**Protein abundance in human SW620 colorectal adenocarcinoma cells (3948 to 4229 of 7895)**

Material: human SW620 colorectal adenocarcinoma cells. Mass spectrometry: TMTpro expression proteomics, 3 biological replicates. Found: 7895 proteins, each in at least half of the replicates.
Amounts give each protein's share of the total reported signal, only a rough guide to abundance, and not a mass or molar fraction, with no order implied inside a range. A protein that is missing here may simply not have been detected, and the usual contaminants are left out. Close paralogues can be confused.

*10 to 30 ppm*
- Alpha- and gamma-adaptin-binding protein p34 (AAGAB)
- ATP-binding cassette sub-family C member 9 (ABCC9)
- Abl interactor 2 (ABI2)
- Peroxisomal acyl-coenzyme A oxidase 3 (ACOX3)
- Malonate--CoA ligase ACSF3, mitochondrial (ACSF3)
- Arf-GAP with dual PH domain-containing protein 1 (ADAP1)
- Arf-GAP with GTPase, ANK repeat and PH domain-containing protein 3 (AGAP3)
- LIM domain-containing protein ajuba (AJUBA)
- Anaphase-promoting complex subunit 10 (ANAPC10)
- Brefeldin A-inhibited guanine nucleotide-exchange protein 1 (ARFGEF1)
- Rho GTPase-activating protein 32 (ARHGAP32)
- Rho guanine nucleotide exchange factor 28 (ARHGEF28)
- AT-rich interactive domain-containing protein 3A (ARID3A)
- AT-rich interactive domain-containing protein 4B (ARID4B)
- Polyamine-transporting ATPase 13A3 (ATP13A3)
- ATP synthase F(0) complex subunit e, mitochondrial (ATP5ME)
- ATP synthase F(0) complex subunit f, mitochondrial (ATP5MF)
- ATP synthase F(0) complex subunit k, mitochondrial (ATP5MK)
- ATP synthase mitochondrial F1 complex assembly factor 2 (ATPAF2)
- Late secretory pathway protein AVL9 homolog (AVL9)
- BET1-like protein (BET1L)
- RecQ-like DNA helicase BLM (BLM)
- Biogenesis of lysosome-related organelles complex 1 subunit 2 (BLOC1S2)
- BLOC-1-related complex subunit 7 (BORCS7)
- Bromodomain-containing protein 9 (BRD9)
- Glycoprotein-N-acetylgalactosamine 3-beta-galactosyltransferase 1 (C1GALT1)
- UPF0489 protein C5orf22 (C5orf22)
- UPF0598 protein C8orf82 (C8orf82)
- Splicing factor Cactin (CACTIN)
- Zinc finger protein castor homolog 1 (CASZ1)
- E3 ubiquitin-protein ligase Hakai (CBLL1)
- Coiled-coil domain-containing protein 78 (CCDC78)
- CD81 antigen (CD81)
- Cyclin-dependent kinase 13 (CDK13)
- Cyclin-dependent kinase 7 (CDK7)
- Phosphatidate cytidylyltransferase 2 (CDS2)
- Charged multivesicular body protein 4c (CHMP4C)
- Chromatin accessibility complex protein 1 (CHRAC1)
- CLK4-associating serine/arginine rich protein (CLASRP)
- Conserved oligomeric Golgi complex subunit 3 (COG3)
- Conserved oligomeric Golgi complex subunit 6 (COG6)
- NADPH-dependent 3-demethoxyubiquinone 3-hydroxylase, mitochondrial (COQ7)
- Atypical kinase COQ8A, mitochondrial (COQ8A)
- Atypical kinase COQ8B, mitochondrial (COQ8B)
- Cytochrome c oxidase assembly protein COX20, mitochondrial (COX20)
- Probable serine carboxypeptidase CPVL (CPVL)
- Dystroglycan 1 (DAG1)
- Death domain-associated protein 6 (DAXX)
- Acyl-CoA-binding protein (DBI)
- Discoidin, CUB and LCCL domain-containing protein 2 (DCBLD2)
- Triacylglycerol hydrolase DDHD2 (DDHD2)
- Probable ATP-dependent RNA helicase DDX49 (DDX49)
- DEP domain-containing protein 7 (DEPDC7)
- DNA fragmentation factor subunit beta (DFFB)
- Diacylglycerol kinase zeta (DGKZ)
- Delta(24)-sterol reductase (DHCR24)
- Dehydrogenase/reductase SDR family member 11 (DHRS11)
- Probable ATP-dependent RNA helicase DHX40 (DHX40)
- DnaJ homolog subfamily B member 6 (DNAJB6)
- Dedicator of cytokinesis protein 6 (DOCK6)
- tRNA-dihydrouridine(16/17) synthase [NAD(P)(+)]-like (DUS1L)
- Dual specificity protein phosphatase 3 (DUSP3)
- Transcription factor E2F4 (E2F4)
- Engulfment and cell motility protein 2 (ELMO2)
- ELMO domain-containing protein 2 (ELMOD2)
- EPM2A-interacting protein 1 (EPM2AIP1)
- General transcription and DNA repair factor IIH helicase/translocase subunit XPB (ERCC3)
- 3'-5' exoribonuclease 1 (ERI1)
- Espin (ESPN)
- Exonuclease 3'-5' domain-containing protein 2 (EXD2)
- Fas apoptotic inhibitory molecule 1 (FAIM)
- Phenylalanine--tRNA ligase, mitochondrial (FARS2)
- F-box only protein 7 (FBXO7)
- FHF complex subunit HOOK-interacting protein 1B (FHIP1B)
- Protein furry homolog-like (FRYL)
- tRNA (cytidine(32)/guanosine(34)-2'-O)-methyltransferase (FTSJ1)
- Tissue alpha-L-fucosidase (FUCA1)
- Polypeptide N-acetylgalactosaminyltransferase 6 (GALNT6)
- Gigaxonin (GAN)
- Glutaredoxin-related protein 5, mitochondrial (GLRX5)
- Golgin subfamily A member 5 (GOLGA5)
- Protein GOLM2 (GOLM2)
- G patch domain-containing protein 11 (GPATCH11)
- Glutathione S-transferase theta-1 (GSTT1)
- 2-hydroxyacyl-CoA lyase 1 (HACL1)
- 5'-deoxynucleotidase HDDC2 (HDDC2)
- HEAT repeat-containing protein 5B (HEATR5B)
- Probable ATP-dependent DNA helicase HFM1 (HFM1)
- Homogentisate 1,2-dioxygenase (HGD)
- Protein Hikeshi (HIKESHI)
- Helicase-like transcription factor (HLTF)
- High mobility group protein 20A (HMG20A)
- Protein Hook homolog 3 (HOOK3)
- Heat shock factor protein 1 (HSF1)
- Inositol polyphosphate-4-phosphatase type I A (INPP4A)
- Inositol polyphosphate 5-phosphatase K (INPP5K)
- Integrator complex subunit 8 (INTS8)
- Iron-responsive element-binding protein 2 (IREB2)
- Insulin receptor substrate 2 (IRS2)
- Inositol-tetrakisphosphate 1-kinase (ITPK1)
- Influenza virus NS1A-binding protein (IVNS1ABP)
- Junctophilin-1 (JPH1)
- Kelch repeat and BTB domain-containing protein 4 (KBTBD4)
- Ketohexokinase (KHK)
- Sickle tail protein homolog (KIAA1217)
- Kinesin-like protein KIF14 (KIF14)
- Kinesin-like protein KIFC1 (KIFC1)
- Krueppel-like factor 5 (KLF5)
- Small kinetochore-associated protein (KNSTRN)
- Protein KTI12 homolog (KTI12)
- Laminin subunit gamma-1 (LAMC1)
- Ragulator complex protein LAMTOR3 (LAMTOR3)
- Legumain (LGMN)
- Phospholysine phosphohistidine inorganic pyrophosphate phosphatase (LHPP)
- Serine/threonine-protein kinase LMTK2 (LMTK2)
- Leucine-rich repeat-containing protein 57 (LRRC57)
- Volume-regulated anion channel subunit LRRC8A (LRRC8A)
- E3 ubiquitin-protein ligase LRSAM1 (LRSAM1)
- LYR motif-containing protein 4 (LYRM4)
- Lysozyme C (LYZ)
- Transcription factor MafG (MAFG)
- Amine oxidase [flavin-containing] B (MAOB)
- MARVEL domain-containing protein 2 (MARVELD2)
- Myc-associated zinc finger protein (MAZ)
- Acyl-coenzyme A thioesterase MBLAC2 (MBLAC2)
- Mitochondrial calcium uniporter regulator 1 (MCUR1)
- Mediator of RNA polymerase II transcription subunit 14 (MED14)
- Mitofusin-1 (MFN1)
- Alpha-1,6-mannosylglycoprotein 6-beta-N-acetylglucosaminyltransferase A (MGAT5)
- Mitochondrial dynamics protein MIEF1 (MIEF1)
- GATOR2 complex protein MIOS (MIOS)
- Myeloid leukemia factor 2 (MLF2)
- Large ribosomal subunit protein uL23m (MRPL23)
- Large ribosomal subunit protein mL51 (MRPL51)
- Small ribosomal subunit protein mS40 (MRPS18B)
- Small ribosomal subunit protein uS3m (MRPS24)
- Mitochondrial fission regulator 1-like (MTFR1L)
- Myotubularin (MTM1)
- Phosphatidylinositol-3,5-bisphosphate 3-phosphatase MTMR2 (MTMR2)
- c-Myc-binding protein (MYCBP)
- Myeloid differentiation primary response protein MyD88 (MYD88)
- Unconventional myosin-X (MYO10)
- Unconventional myosin-XVB (MYO15B)
- Unconventional myosin-Vc (MYO5C)
- NEDD4-binding protein 1 (N4BP1)
- NGFI-A-binding protein 2 (NAB2)
- Nascent polypeptide-associated complex subunit alpha-2 (NACA2)
- Alpha-N-acetylgalactosaminidase (NAGA)
- Nuclear receptor coactivator 3 (NCOA3)
- Kinetochore protein NDC80 homolog (NDC80)
- NADH dehydrogenase [ubiquinone] 1 alpha subcomplex subunit 11 (NDUFA11)
- NADH dehydrogenase [ubiquinone] 1 beta subcomplex subunit 1 (NDUFB1)
- NADH dehydrogenase [ubiquinone] 1 beta subcomplex subunit 11, mitochondrial (NDUFB11)
- NADH dehydrogenase [ubiquinone] 1 beta subcomplex subunit 7 (NDUFB7)
- NADH dehydrogenase [ubiquinone] 1 beta subcomplex subunit 8, mitochondrial (NDUFB8)
- Adaptin ear-binding coat-associated protein 1 (NECAP1)
- Nuclear factor of activated T-cells 5 (NFAT5)
- NF-kappa-B inhibitor beta (NFKBIB)
- Neuroguidin (NGDN)
- Tumor necrosis factor receptor superfamily member 16 (NGFR)
- Nischarin (NISCH)
- NmrA-like family domain-containing protein 1 (NMRAL1)
- Nucleolar protein 9 (NOP9)
- Neurogenic locus notch homolog protein 1 (NOTCH1)
- Nuclear receptor-binding protein (NRBP1)
- E3 SUMO-protein ligase NSE2 (NSMCE2)
- tRNA (cytosine(72)-C(5))-methyltransferase NSUN6 (NSUN6)
- Origin recognition complex subunit 4 (ORC4)
- Oxysterol-binding protein-related protein 2 (OSBPL2)
- 3-oxoacyl-[acyl-carrier-protein] synthase, mitochondrial (OXSM)
- Prolyl 4-hydroxylase subunit alpha-2 (P4HA2)
- Protein PALS1 (PALS1)
- Poly [ADP-ribose] polymerase 2 (PARP2)
- Phosducin-like protein 3 (PDCL3)
- 3',5'-cyclic-AMP phosphodiesterase 4D (PDE4D)
- Retinal rod rhodopsin-sensitive cGMP 3',5'-cyclic phosphodiesterase subunit delta (PDE6D)
- All trans-polyprenyl-diphosphate synthase PDSS2 (PDSS2)
- Peroxisomal biogenesis factor 3 (PEX3)
- Peroxisomal targeting signal 1 receptor (PEX5)
- Phosphatidylinositol 3-kinase regulatory subunit alpha (PIK3R1)
- Phospholipase B-like 1 (PLBD1)
- 1-phosphatidylinositol 4,5-bisphosphate phosphodiesterase delta-3 (PLCD3)
- Pleckstrin-2 (PLEK2)
- Pleckstrin homology domain-containing family A member 7 (PLEKHA7)
- Protein O-glucosyltransferase 1 (POGLUT1)
- DNA polymerase beta (POLB)
- DNA-directed RNA polymerase II subunit GRINL1A (POLR2M)
- Nuclear envelope pore membrane protein POM 121C (POM121C)
- Serine/threonine-protein kinase D2 (PRKD2)
- Mitochondrial ribonuclease P catalytic subunit (PRORP)
- Proteasome assembly chaperone 3 (PSMG3)
- Protein prenyltransferase alpha subunit repeat-containing protein 1 (PTAR1)
- Receptor-type tyrosine-protein phosphatase eta (PTPRJ)
- Pituitary tumor-transforming gene 1 protein-interacting protein (PTTG1IP)
- Pumilio homolog 2 (PUM2)
- Ras-related protein Rab-2B (RAB2B)
- Guanine nucleotide exchange factor MSS4 (RABIF)
- Rab-like protein 3 (RABL3)
- UV excision repair protein RAD23 homolog A (RAD23A)
- RanBP-type and C3HC4-type zinc finger-containing protein 1 (RBCK1)
- Putative RNA-binding protein 15B (RBM15B)
- RNA-binding protein 5 (RBM5)
- RNA-binding protein 7 (RBM7)
- REST corepressor 3 (RCOR3)
- ATP-dependent DNA helicase Q5 (RECQL5)
- Receptor expression-enhancing protein 4 (REEP4)
- Serine/threonine-protein kinase RIO2 (RIOK2)
- Receptor-interacting serine/threonine-protein kinase 2 (RIPK2)
- Ribonuclease H1 (RNASEH1)
- Ribonuclease T2 (RNASET2)
- Retinitis pigmentosa 9 protein (RP9)
- Regulation of nuclear pre-mRNA domain-containing protein 1A (RPRD1A)
- Ras-related GTP-binding protein A (RRAGA)
- Serine/Arginine-related protein 53 (RSRC1)
- RUN and FYVE domain-containing protein 2 (RUFY2)
- Protein S100-P (S100P)
- Histone deacetylase complex subunit SAP130 (SAP130)
- Protein transport protein Sec24D (SEC24D)
- Probable helicase senataxin (SETX)
- Protein Shroom3 (SHROOM3)
- Neutral amino acid transporter A (SLC1A4)
- Anion exchange protein 2 (SLC4A2)
- Cystine/glutamate transporter (SLC7A11)
- Mothers against decapentaplegic homolog 3 (SMAD3)
- Telomerase-binding protein EST1A (SMG6)
- Histone-lysine N-methyltransferase SMYD3 (SMYD3)
- Smad nuclear-interacting protein 1 (SNIP1)
- Sorting nexin-15 (SNX15)
- Sorting nexin-8 (SNX8)
- Nuclear autoantigen Sp-100 (SP100)
- SPRY domain-containing protein 4 (SPRYD4)
- Protein SREK1IP1 (SREK1IP1)
- Cohesin subunit SA-1 (STAG1)
- Signal transducing adapter molecule 2 (STAM2)
- START domain-containing protein 10 (STARD10)
- Sulfotransferase 1A2 (SULT1A2)
- SUN domain-containing protein 2 (SUN2)
- Transcription initiation factor TFIID subunit 2 (TAF2)
- TAF6-like RNA polymerase II p300/CBP-associated factor-associated factor 65 kDa subunit 6L (TAF6L)
- TBC1 domain family member 13 (TBC1D13)
- TBC1 domain family member 24 (TBC1D24)
- Tubulin-specific chaperone C (TBCC)
- Ribosome quality control complex subunit TCF25 (TCF25)
- Tyrosyl-DNA phosphodiesterase 2 (TDP2)
- Terminal nucleotidyltransferase 4B (TENT4B)
- Transforming growth factor-beta receptor-associated protein 1 (TGFBRAP1)
- Transmembrane protein 11, mitochondrial (TMEM11)
- Transmembrane protein 126A (TMEM126A)
- Transmembrane protein 192 (TMEM192)
- Transmembrane protein 223 (TMEM223)
- Thiol S-methyltransferase TMT1A (TMT1A)
- Tensin-4 (TNS4)
- TOM1-like protein 1 (TOM1L1)
- DNA topoisomerase 2-binding protein 1 (TOPBP1)
- Transcription intermediary factor 1-alpha (TRIM24)
- tRNA (guanine(27)-N(2))-dimethyltransferase (TRMT1L)
- Terminal uridylyltransferase 7 (TUT7)
- Thioredoxin domain-containing protein 9 (TXNDC9)
- Ubiquitin-associated domain-containing protein 2 (UBAC2)
- Ubiquitin-conjugating enzyme E2 A (UBE2A)
- Ubiquitin-conjugating enzyme E2 Q1 (UBE2Q1)
- Upstream-binding protein 1 (UBP1)
- Ubiquilin-1 (UBQLN1)
- E3 ubiquitin-protein ligase UBR2 (UBR2)
- Uridine-cytidine kinase-like 1 (UCKL1)
- Ubiquitin carboxyl-terminal hydrolase 13 (USP13)
- Ubiquitin carboxyl-terminal hydrolase 34 (USP34)
- Ubiquitin carboxyl-terminal hydrolase 4 (USP4)
- Vitamin K epoxide reductase complex subunit 1-like protein 1 (VKORC1L1)
- Vacuolar protein sorting-associated protein 8 homolog (VPS8)
- Actin-binding protein WASF1 (WASF1)
- WD repeat-containing protein 13 (WDR13)
- WD repeat domain phosphoinositide-interacting protein 3 (WDR45B)
- Telomerase Cajal body protein 1 (WRAP53)
- Abscission/NoCut checkpoint regulator (ZFYVE19)
- Zinc finger MYM-type protein 4 (ZMYM4)
- Zinc finger protein OZF (ZNF146)
- Zinc finger protein 24 (ZNF24)
- E3 SUMO-protein ligase ZNF451 (ZNF451)
- Zinc finger protein 592 (ZNF592)
- Zinc finger protein 629 (ZNF629)
- Protein zwilch homolog (ZWILCH)